Proteome of whole Hypsibius exemplaris tardigrades, hydrated and sucrose-induced osmobiotic animals combined (rows 1–493 of 1973)

Whole tardigrades of the species Hypsibius exemplaris were kept either hydrated in buffer or placed in 600 mM sucrose for an hour to induce osmobiosis, a reversible dormant state triggered by high external osmotic pressure. Soluble proteins were extracted from the whole animals by ultrasonication and identified by label-free LC-MS/MS. This list combines both conditions to describe what the animal as a whole contains.

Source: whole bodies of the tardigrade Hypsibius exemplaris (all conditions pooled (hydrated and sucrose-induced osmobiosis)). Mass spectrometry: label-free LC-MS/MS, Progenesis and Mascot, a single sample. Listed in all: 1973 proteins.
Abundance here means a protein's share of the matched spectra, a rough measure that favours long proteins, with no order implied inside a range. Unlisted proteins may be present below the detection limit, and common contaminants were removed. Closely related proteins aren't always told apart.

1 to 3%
  BV898_01897 Myosin heavy chain, muscle
  BV898_04117 Vitellogenin-6
  BV898_04796 Twitchin

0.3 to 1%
  BV898_00014 Fatty acid synthase
  BV898_00099 Putative Apolipoprotein B-100
  BV898_00862 Elongation factor 2
  BV898_02601 Paramyosin
  BV898_02877 Actin, cytoplasmic 1
  BV898_02899 Filamin-A
  BV898_02933 Translocon-associated protein subunit gamma
  BV898_02959 Titin
  BV898_03848 Elongation factor 1-alpha
  BV898_03990 Clathrin heavy chain
  BV898_05466 Papilin
  BV898_05798 Heat shock protein HSP 90-alpha
  BV898_06408 Transketolase-like protein 2
  BV898_06528 Ankyrin-2
  BV898_08135 Spectrin beta chain
  BV898_08330 Vitellogenin-6
  BV898_08332 Sodium/potassium-transporting ATPase subunit alpha
  BV898_10358 Alpha-actinin, sarcomeric
  BV898_11190 Laminin subunit alpha
  BV898_12494 Spectrin alpha chain
  BV898_12899 Pyruvate carboxylase

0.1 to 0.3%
  A0A0U2QHB6 Ferritin
  A0A125S9M5 Lamin-2
  BV898_00022 Protein kinase domain-containing protein
  BV898_00053 Phosphoglycerate mutase (2,3-diphosphoglycerate-independent)
  BV898_00068 Putative Myosin regulatory light chain sqh
  BV898_00087 Protein hu-li tai shao
  BV898_00130 Long-chain-fatty-acid--CoA ligase
  BV898_00195 Metalloendopeptidase
  BV898_00233 Arginine kinase
  BV898_00260 Sarcalumenin
  BV898_00283 Adseverin
  BV898_00289 Actin-interacting protein 1
  BV898_00331 Putative aminopeptidase W07G4.4
  BV898_00332 Phosphotransferase
  BV898_00396 Annexin
  BV898_00505 Pyruvate kinase
  BV898_00509 Phosphoglucomutase-1
  BV898_00547 Putative Phosphatidylethanolamine-binding protein-like protein F40A3.3
  BV898_00825 Polyadenylate-binding protein
  BV898_00830 60S acidic ribosomal protein P0
  BV898_00833 Cullin-associated NEDD8-dissociated protein 1
  BV898_00932 Leucine--tRNA ligase
  BV898_00941 T-complex protein 1 subunit theta
  BV898_01073 Dynein heavy chain, cytoplasmic
  BV898_01079 Glycine-rich cell wall structural protein 1.8-like
  BV898_01091 Conserved secreted protein
  BV898_01102 Isocitrate dehydrogenase
  BV898_01277 Laminin subunit beta-1
  BV898_01413 Beta carbonic anhydrase 1
  BV898_01427 Adenosylhomocysteinase
  BV898_01512 YD repeat-containing protein
  BV898_01586 Insulin-degrading enzyme
  BV898_01613 Histone H4
  BV898_01780 Endoplasmin
  BV898_01784 Alpha-aminoadipic semialdehyde synthase, mitochondrial
  BV898_01838 Malate dehydrogenase
  BV898_01914 H(+)-transporting two-sector ATPase
  BV898_01917 Isoleucine--tRNA ligase
  BV898_02046 Programmed cell death protein 4
  BV898_02206 Rab GDP dissociation inhibitor beta
  BV898_02214 Eukaryotic translation initiation factor 3 subunit L
  BV898_02263 Sorbitol dehydrogenase
  BV898_02280 Dihydrolipoyl dehydrogenase
  BV898_02590 Alanine--tRNA ligase
  BV898_02624 60S ribosomal protein L3
  BV898_02741 Cystathionine beta-synthase
  BV898_02771 Aspartate--tRNA ligase, cytoplasmic
  BV898_02890 Calcium-transporting ATPase
  BV898_02913 Succinate--CoA ligase
  BV898_02973 Succinate dehydrogenase [ubiquinone] flavoprotein subunit, mitochondrial
  BV898_03090 Peptidyl-prolyl cis-trans isomerase
  BV898_03184 26S proteasome non-ATPase regulatory subunit 11A
  BV898_03318 Vacuolar protein sorting-associated protein 13A
  BV898_03325 E1 ubiquitin-activating enzyme
  BV898_03338 Putative Contactin-associated protein like 5-3
  BV898_03425 Sodium/potassium-transporting ATPase subunit beta-2
  BV898_03446 6-phosphogluconate dehydrogenase, decarboxylating
  BV898_03448 Inorganic diphosphatase
  BV898_03464 Sushi domain-containing protein
  BV898_03501 Putative Glutathione S-transferase 1
  BV898_03517 Lethal(2) giant larvae protein-like protein 2
  BV898_03581 Titin
  BV898_03587 Basigin
  BV898_03596 Transaldolase
  BV898_03598 Dipeptidyl peptidase 3
  BV898_03731 Triosephosphate isomerase
  BV898_03793 Tubulin alpha chain
  BV898_03794 Tubulin alpha chain
  BV898_03895 Calreticulin
  BV898_04010 60S ribosomal protein L5
  BV898_04022 Catalase
  BV898_04023 Catalase
  BV898_04198 ATP synthase subunit beta
  BV898_04248 Putative Glutathione S-transferase Mu 1
  BV898_04276 Laminin subunit gamma-1
  BV898_04277 4-hydroxyphenylpyruvate dioxygenase
  BV898_04312 AP complex subunit beta
  BV898_04327 Prolyl endopeptidase
  BV898_04401 Heat shock protein 70 B2
  BV898_04628 Bifunctional purine biosynthesis protein ATIC
  BV898_04654 Phosphoenolpyruvate carboxykinase (GTP)
  BV898_04804 Vesicle-fusing ATPase
  BV898_04810 Vinculin
  BV898_04921 ATP-dependent 6-phosphofructokinase
  BV898_05036 LSDAT_euk domain-containing protein
  BV898_05127 Alcohol dehydrogenase
  BV898_05301 Propionyl-CoA carboxylase alpha chain, mitochondrial
  BV898_05320 Valine--tRNA ligase
  BV898_05340 Nucleolar protein 58
  BV898_05534 V-type proton ATPase subunit a
  BV898_05575 40S ribosomal protein S3-B
  BV898_05579 Phosphoglycerate kinase
  BV898_05699 Mitochondrial-processing peptidase subunit beta
  BV898_05794 Myo-inositol-1-phosphate synthase GAPDH-like domain-containing protein
  BV898_05797 Heat shock cognate 71 kDa protein
  BV898_05850 Adenylosuccinate synthetase
  BV898_06105 Cpw-wpc domain-containing protein
  BV898_06320 Sucrase-isomaltase, intestinal
  BV898_06377 Chitin-binding type-2 domain-containing protein
  BV898_06403 T-complex protein 1 subunit gamma
  BV898_06407 Glucose-6-phosphate 1-dehydrogenase
  BV898_06427 T-complex protein 1 subunit epsilon
  BV898_06571 3-ketoacyl-CoA thiolase, mitochondrial
  BV898_06581 Glyceraldehyde-3-phosphate dehydrogenase
  BV898_06593 Thioredoxin domain-containing protein
  BV898_06645 Staphylococcal nuclease domain-containing protein
  BV898_06676 Phosphopyruvate hydratase
  BV898_06777 von Willebrand factor A domain-containing protein
  BV898_06823 Protein disulfide-isomerase A3
  BV898_06826 60 kDa heat shock protein, mitochondrial
  BV898_06829 Citrate synthase
  BV898_06842 Neurofilament heavy polypeptide
  BV898_06881 Putative Dipeptidyl aminopeptidase BIII
  BV898_06922 CD109 antigen
  BV898_06957 Sodium/potassium-transporting ATPase subunit alpha
  BV898_06991 Neuroglian
  BV898_07018 ShKT domain-containing protein
  BV898_07022 Formyltetrahydrofolate dehydrogenase
  BV898_07099 Annexin
  BV898_07283 Xanthine dehydrogenase
  BV898_07364 Annexin
  BV898_07445 Glutamate dehydrogenase (NAD(P)(+))
  BV898_07507 T-complex protein 1 subunit beta
  BV898_07546 Xanthine dehydrogenase
  BV898_07594 Asparagine--tRNA ligase
  BV898_07620 Bifunctional 3'-phosphoadenosine 5'-phosphosulfate synthase
  BV898_07677 Phenylalanine--tRNA ligase beta subunit
  BV898_07701 ADP/ATP translocase
  BV898_07790 Golgi apparatus protein 1
  BV898_07952 Very long-chain specific acyl-CoA dehydrogenase, mitochondrial
  BV898_08081 60S ribosomal protein L7a
  BV898_08106 Four and a half LIM domains protein 2
  BV898_08140 Coatomer subunit beta
  BV898_08178 Lysine--tRNA ligase
  BV898_08343 Serine/threonine-protein phosphatase 2A 65 kDa regulatory subunit A alpha isoform
  BV898_08380 Coatomer subunit alpha
  BV898_08412 Profilin
  BV898_08419 Stress-70 protein, mitochondrial
  BV898_08432 Pre-mRNA-processing-splicing factor 8
  BV898_08459 RNA helicase
  BV898_08672 Aldehyde dehydrogenase, mitochondrial
  BV898_08827 Guanine nucleotide-binding protein subunit beta-2-like 1
  BV898_08873 Calcium-transporting ATPase
  BV898_08951 Putative Spermine oxidase
  BV898_08958 Eukaryotic translation initiation factor 3 subunit C
  BV898_09295 Bifunctional glutamate/proline--tRNA ligase
  BV898_09325 Aldose reductase
  BV898_09343 Alpha-1,4 glucan phosphorylase
  BV898_09346 26S proteasome non-ATPase regulatory subunit 1
  BV898_09373 Alpha-mannosidase
  BV898_09557 Tubulin beta chain
  BV898_09600 14-3-3 protein zeta
  BV898_09679 Cytoplasmic aconitate hydratase
  BV898_09726 26S proteasome non-ATPase regulatory subunit 2
  BV898_09756 Methyl-accepting transducer domain-containing protein
  BV898_09870 Ribosomal protein
  BV898_10080 Kynurenine--oxoglutarate transaminase 3
  BV898_10135 Calbindin-32
  BV898_10247 Nucleoside diphosphate kinase
  BV898_10345 Guanine nucleotide-binding protein G(Q) subunit alpha
  BV898_10386 Vacuolar proton pump subunit B
  BV898_10615 40S ribosomal protein S2
  BV898_10655 UDP-glucuronosyltransferase
  BV898_10687 Moesin/ezrin/radixin homolog 1
  BV898_10720 Elongation factor 1-gamma
  BV898_10726 Glycine--tRNA ligase
  BV898_10871 Tropomyosin
  BV898_10898 Guanine nucleotide-binding protein G(S) subunit alpha
  BV898_11018 Glycerol-3-phosphate dehydrogenase
  BV898_11030 Heat shock protein 105 kDa
  BV898_11087 Oxoglutarate dehydrogenase (succinyl-transferring)
  BV898_11115 Calponin
  BV898_11122 Eukaryotic translation initiation factor 5A
  BV898_11267 Glycogen debranching enzyme
  BV898_11321 Transforming growth factor-beta-induced protein ig-h3
  BV898_11396 Leucine-rich PPR motif-containing protein, mitochondrial
  BV898_11410 V-type proton ATPase subunit H
  BV898_11681 Protein mesh
  BV898_11786 Cytochrome P450 3A29
  BV898_11954 Guanine nucleotide-binding protein G(I)/G(S)/G(T) subunit beta-1
  BV898_12310 Angiotensin-converting enzyme
  BV898_12391 Serine/threonine-protein kinase Chk1
  BV898_12408 Fasciclin-2
  BV898_12431 Aspartate aminotransferase
  BV898_12492 Spectrin alpha chain
  BV898_12546 Putative WD repeat and SOCS box-containing protein 1
  BV898_12556 Talin-1
  BV898_12581 78 kDa glucose-regulated protein
  BV898_12653 40S ribosomal protein S4
  BV898_12780 T-complex protein 1 subunit eta
  BV898_13040 C-1-tetrahydrofolate synthase, cytoplasmic
  BV898_13113 60S ribosomal protein L4-B
  BV898_13200 Beta-glucosidase
  BV898_13230 Adenylyl cyclase-associated protein 1
  BV898_13233 Aconitate hydratase, mitochondrial
  BV898_13234 T-complex protein 1 subunit alpha
  BV898_13613 Vigilin
  BV898_13712 U5 small nuclear ribonucleoprotein 200 kDa helicase
  BV898_13788 Nidogen-1
  BV898_13884 Pyruvate dehydrogenase E1 component subunit alpha
  BV898_13930 S-adenosylmethionine synthase
  BV898_13960 Serum paraoxonase/arylesterase 2
  BV898_14025 Putative Melanotransferrin
  BV898_14299 Glucose-6-phosphate isomerase
  CAHS 94205 Cytosolic-abundant heat soluble protein 94205
  SAHS 33020 Secretory-abundant heat soluble protein 33020
  SAHS 53582 Secretory-abundant heat soluble protein 53582
  SAHS 64681 Secretory-abundant heat soluble protein 64681

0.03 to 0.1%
  BV898_00018 Protein NDRG3
  BV898_00037 Titin
  BV898_00059 Cytosolic purine 5'-nucleotidase
  BV898_00071 Putative Vitamin K-dependent protein C
  BV898_00093 Profilin
  BV898_00100 Ectonucleoside triphosphate diphosphohydrolase 2
  BV898_00103 Ras-related protein Rab-3
  BV898_00235 Putative Zinc finger protein 726
  BV898_00267 Inosine-5'-monophosphate dehydrogenase
  BV898_00281 Quinone oxidoreductase
  BV898_00397 Annexin A4
  BV898_00483 Glutathione S-transferase omega
  BV898_00533 ApeC domain-containing protein
  BV898_00576 Putative Serine hydrolase-like protein
  BV898_00591 Cytochrome P450 2U1
  BV898_00662 Allene oxide synthase-lipoxygenase protein
  BV898_00691 T-complex protein 1 subunit delta
  BV898_00704 Isocitrate dehydrogenase
  BV898_00723 Hydroxysteroid dehydrogenase-like protein 2
  BV898_00805 Calcium-binding mitochondrial carrier protein Aralar1
  BV898_00824 60S ribosomal protein L6
  BV898_00851 NADPH--cytochrome P450 reductase
  BV898_00874 Urocanate hydratase
  BV898_00972 Pre-mRNA-processing factor 19
  BV898_00983 Fumarate hydratase
  BV898_01048 T-complex protein 1 subunit zeta
  BV898_01076 Metallothionein-like protein 1
  BV898_01078 RNA-binding protein FUS
  BV898_01170 Putative Testis-expressed sequence 2 protein
  BV898_01276 Putative Pancreatic triacylglycerol lipase
  BV898_01301 Transcriptional regulator icp22
  BV898_01362 Protein transport protein Sec24C
  BV898_01434 RICIN domain-containing protein
  BV898_01446 Thioredoxin reductase 1, cytoplasmic
  BV898_01495 Uncharacterized protein
  BV898_01654 Acid ceramidase
  BV898_01769 Pyruvate dehydrogenase E1 component subunit beta
  BV898_01770 Phosphate carrier protein, mitochondrial
  BV898_01860 Putative 26S proteasome non-ATPase regulatory subunit 3
  BV898_01885 40S ribosomal protein S6
  BV898_01886 Putative Inner nuclear membrane protein Man1
  BV898_01892 Hypoxia up-regulated protein 1
  BV898_02207 Putative Apolipoprotein D
  BV898_02213 Cystathionine gamma-lyase
  BV898_02219 60S ribosomal protein L26
  BV898_02239 Dolichyl-diphosphooligosaccharide--protein glycosyltransferase subunit 1
  BV898_02344 Serine/arginine-rich splicing factor 2
  BV898_02419 Adenylate cyclase
  BV898_02517 Kinectin
  BV898_02538 Eukaryotic translation initiation factor 3 subunit M
  BV898_02689 Maestro heat-like repeat-containing protein family member 1
  BV898_02763 Sushi domain-containing protein
  BV898_02768 Putative Translationally-controlled tumor protein-like protein
  BV898_02824 Putative Neurotrimin
  BV898_02990 Putative Insulin-like growth factor-binding protein-related protein 1
  BV898_03037 Cytochrome P450 2J5
  BV898_03178 UDP-glucuronosyltransferase
  BV898_03185 ADP-ribosylation factor
  BV898_03326 Putative Myosin, essential light chain
  BV898_03463 NADH-ubiquinone oxidoreductase 75 kDa subunit, mitochondrial
  BV898_03465 CUB domain-containing protein
  BV898_03488 Propionyl-CoA carboxylase beta chain, mitochondrial
  BV898_03511 Fructose-bisphosphatase
  BV898_03519 Secreted protein
  BV898_03568 GTP-binding protein SAR1
  BV898_03660 Carnitine O-palmitoyltransferase
  BV898_03693 V-type proton ATPase subunit E
  BV898_03765 eIF-2-alpha kinase activator GCN1
  BV898_03824 Acetyl-CoA acetyltransferase, cytosolic
  BV898_03955 Putative Cytochrome b5
  BV898_04037 Proteasome subunit alpha type
  BV898_04174 Eukaryotic translation initiation factor 3 subunit B
  BV898_04271 Acetyltransferase component of pyruvate dehydrogenase complex
  BV898_04288 Putative Y-box factor-like protein
  BV898_04317 1,4-alpha-glucan branching enzyme
  BV898_04320 Paxillin
  BV898_04333 Eukaryotic translation initiation factor 3 subunit G
  BV898_04387 Heterogeneous nuclear ribonucleoprotein L
  BV898_04474 Aquaporin-10
  BV898_04482 Peroxiredoxin-4
  BV898_04512 SHSP domain-containing protein
  BV898_04639 Aldehyde dehydrogenase (NAD(+))
  BV898_04656 5-oxoprolinase
  BV898_04676 Guanine nucleotide-binding protein G(O) subunit alpha
  BV898_04726 Methyltransf_25 domain-containing protein
  BV898_04755 C2 domain-containing protein
  BV898_04799 60S ribosomal protein L8
  BV898_04849 Putative 40S ribosomal protein S17
  BV898_04886 26S protease regulatory subunit 6A
  BV898_04959 40S ribosomal protein S9
  BV898_05026 14-3-3 protein epsilon
  BV898_05039 Putative Transient receptor potential cation channel subfamily M member 6
  BV898_05084 Calcium-activated potassium channel slowpoke
  BV898_05089 Quinone oxidoreductase
  BV898_05108 Putative 60S ribosomal protein L22-like 1
  BV898_05118 Ribose-phosphate diphosphokinase
  BV898_05377 Protein phosphatase 1B
  BV898_05384 Multifunctional fusion protein
  BV898_05494 26S proteasome non-ATPase regulatory subunit 13
  BV898_05555 Proteasome subunit beta
  BV898_05623 40S ribosomal protein S18
  BV898_05676 D-3-phosphoglycerate dehydrogenase
  BV898_05714 Putative aminopeptidase NPEPL1
  BV898_05810 Beta-1,4-mannosyltransferase bre-3
  BV898_05814 Cytosolic-abundant heat soluble protein
  BV898_05873 Quinone oxidoreductase
  BV898_05884 cAMP-dependent protein kinase regulatory subunit
  BV898_05916 Farnesyl pyrophosphate synthase
  BV898_06069 rRNA 2'-O-methyltransferase fibrillarin
  BV898_06087 Putative Glutathione S-transferase Mu 1
  BV898_06269 Putative Pentatricopeptide repeat-containing protein 2, mitochondrial
  BV898_06271 Peptidyl-prolyl cis-trans isomerase
  BV898_06411 Solute carrier family 25 member 7
  BV898_06423 Putative Very-long-chain 3-oxoacyl-CoA reductase
  BV898_06439 MIF4G domain-containing protein
  BV898_06476 Putative Testicular acid phosphatase-like protein
  BV898_06563 Putative 40S ribosomal protein S10
  BV898_06579 Obg-like ATPase 1
  BV898_06618 RNA helicase
  BV898_06702 Putative Troponin T
  BV898_06729 Eukaryotic translation initiation factor 3 subunit I
  BV898_06781 40S ribosomal protein S15
  BV898_06786 Villin-1
  BV898_06792 60S ribosomal protein L13
  BV898_06904 RNA-binding protein 34
  BV898_06906 MATH domain-containing protein
  BV898_06928 Serrate RNA effector molecule homolog
  BV898_06945 Putative Fatty acid-binding protein, heart
  BV898_06985 Fibronectin type III domain-containing protein
  BV898_07217 Coatomer subunit delta
  BV898_07251 UTP--glucose-1-phosphate uridylyltransferase
  BV898_07257 Counting factor associated protein D
  BV898_07274 Glycogenin-1
  BV898_07350 RNA helicase
  BV898_07369 Temptin
  BV898_07460 Electron transfer flavoprotein subunit alpha
  BV898_07547 60S ribosomal protein L23
  BV898_07567 Tripeptidyl-peptidase 2
  BV898_07617 Lon protease homolog, mitochondrial
  BV898_07713 Enoyl-CoA hydratase, mitochondrial
  BV898_07720 26S proteasome non-ATPase regulatory subunit 6
  BV898_07788 Calponin-homology (CH) domain-containing protein
  BV898_07795 Proteasome activator complex subunit 4
  BV898_07836 Dihydropyrimidine dehydrogenase
  BV898_07953 Nucleolar protein 56
  BV898_07974 Phosphoserine aminotransferase
  BV898_08045 Neprilysin-11
  BV898_08139 40S ribosomal protein S23
  BV898_08161 Chitin-binding type-2 domain-containing protein
  BV898_08210 Chitin-binding type-2 domain-containing protein
  BV898_08339 Histone H2B
  BV898_08392 Glutamate--cysteine ligase
  BV898_08416 Elongation factor Tu
  BV898_08435 Putative Conserved regulator of innate immunity protein 3
  BV898_08508 Multidrug resistance-associated protein 1
  BV898_08580 Arylsulfatase J
  BV898_08708 Ras-related protein Rab-1A
  BV898_08756 ZP domain-containing protein
  BV898_08762 Troponin C
  BV898_08769 Glycogen [starch] synthase
  BV898_08828 Serine/threonine-protein phosphatase
  BV898_08848 Putative 6-phosphogluconolactonase
  BV898_08889 Phosphoglucomutase-2
  BV898_08975 Malate/(S)-sulfolactate dehydrogenase
  BV898_09013 Leukotriene A-4 hydrolase
  BV898_09025 AA1-like domain-containing protein
  BV898_09026 DUF3757 domain-containing protein
  BV898_09146 Alcohol dehydrogenase
  BV898_09291 26S proteasome regulatory subunit 7
  BV898_09400 Trans-1,2-dihydrobenzene-1,2-diol dehydrogenase
  BV898_09438 40S ribosomal protein S11
  BV898_09451 Alpha-galactosidase
  BV898_09476 EH domain-containing protein 1
  BV898_09547 ATP-binding cassette sub-family E member 1
  BV898_09563 Voltage-dependent anion-selective channel protein 2
  BV898_09692 Late embryogenesis abundant protein
  BV898_09705 Cullin-4A
  BV898_09748 Electron transfer flavoprotein subunit beta
  BV898_09829 Serine--tRNA ligase
  BV898_09901 Methionine--tRNA ligase, cytoplasmic
  BV898_09984 Eukaryotic translation initiation factor 3 subunit D
  BV898_10055 DUF1254 domain-containing protein
  BV898_10139 Nuclear cap-binding protein subunit 1
  BV898_10157 CUGBP Elav-like family member 1
  BV898_10291 Putative Cofilin/actin-depolymerizing factor-like protein
  BV898_10303 Leukocyte elastase inhibitor C
  BV898_10304 Putative Glutathione S-transferase 1
  BV898_10551 Mandelamide hydrolase
  BV898_10623 Glutamine--fructose-6-phosphate transaminase (isomerizing)
  BV898_10635 Ubiquitin-40S ribosomal protein S27a
  BV898_10669 Putative Phenylethanolamine N-methyltransferase
  BV898_10834 Protein ERGIC-53
  BV898_10873 WH2 domain-containing protein
  BV898_10880 Low-density lipoprotein receptor-related protein 2
  BV898_11075 Isocitrate dehydrogenase
  BV898_11107 Phospholipase A2
  BV898_11146 Acyl-CoA synthetase family member 2, mitochondrial
  BV898_11178 Eukaryotic translation initiation factor 3 subunit H
  BV898_11189 UDP-glucose 4-epimerase
  BV898_11225 Serine hydroxymethyltransferase
  BV898_11289 Transmembrane protein
  BV898_11397 Trifunctional enzyme subunit beta, mitochondrial
  BV898_11402 Arginine kinase
  BV898_11409 26S protease regulatory subunit 4
  BV898_11431 Peptidylprolyl isomerase
  BV898_11473 40S ribosomal protein S13
  BV898_11543 26S protease regulatory subunit 10B
  BV898_11587 Dynamin GTPase
  BV898_11621 Calbindin-32
  BV898_11684 Putative Heterochromatin-associated protein MENT
  BV898_11892 Putative Elongation factor 1-delta
  BV898_11898 Importin-8
  BV898_11902 Cathepsin B
  BV898_11946 Coatomer subunit beta'
  BV898_11952 Protein-synthesizing GTPase
  BV898_12171 Conserved secreted protein
  BV898_12319 Apoptosis inhibitor 5
  BV898_12338 Metalloendopeptidase
  BV898_12434 Glucosidase 2 subunit beta
  BV898_12459 H/ACA ribonucleoprotein complex subunit 4
  BV898_12517 EF-hand domain-containing protein
  BV898_12544 Mucin-5AC
  BV898_12575 Putative 40S ribosomal protein S19
  BV898_12584 Putative glutathione S-transferase 8
  BV898_12585 Putative Hematopoietic prostaglandin D synthase
  BV898_12665 Glutamine--tRNA ligase
  BV898_12670 Putative Retinitis pigmentosa 9 protein-like protein
  BV898_12727 ATP synthase subunit d, mitochondrial
  BV898_12779 UDP-glucose:glycoprotein glucosyltransferase 1
  BV898_12805 Nuclear pore membrane glycoprotein 210
  BV898_12893 Glutathione reductase
  BV898_12956 Putative Lupus La protein-like protein A
  BV898_12971 NmrA domain-containing protein
  BV898_13073 Cysteine--tRNA ligase
  BV898_13127 AP-2 complex subunit alpha
  BV898_13131 Ribosomal protein L15
  BV898_13155 RNA helicase
  BV898_13219 Putative Glutathione S-transferase 1
  BV898_13342 Protein LSM14 homolog B
  BV898_13417 S-methyl-5'-thioadenosine phosphorylase
  BV898_13502 Importin subunit alpha
  BV898_13545 Late embryogenesis abundant protein
  BV898_13589 PDZ domain-containing protein
  BV898_13592 HABP4_PAI-RBP1 domain-containing protein
  BV898_13598 Synaptotagmin
  BV898_13637 Succinate--CoA ligase
  BV898_13769 40S ribosomal protein S20
  BV898_13800 Histone deacetylase
  BV898_13807 Stress-induced-phosphoprotein 1
  BV898_13829 Putative High mobility group protein DSP1
  BV898_13901 Apolipoprotein D
  BV898_13924 Protein NDRG3
  BV898_13950 GTP:AMP phosphotransferase, mitochondrial
  BV898_13965 60S ribosomal protein L18
  BV898_14038 Putative nucleosome assembly protein C364.06
  BV898_14163 Cytochrome P450 2J6
  BV898_14179 Eukaryotic translation initiation factor 3 subunit A
  BV898_14184 Glutamine synthetase
  BV898_14287 V-type proton ATPase subunit
  CAHS 86272 Cytosolic-abundant heat soluble protein 86272
  CAHS 89226 Cytosolic-abundant heat soluble protein 89226

Muscle and cytoskeletal proteins (twitchin, muscle myosin heavy chain, paramyosin, spectrins, filamin) lead the list, alongside the yolk protein vitellogenin and basement-membrane components such as laminins, nidogen and papilin. Amounts are estimated from spectral counts, which favour very large proteins like twitchin, titin and spectrin.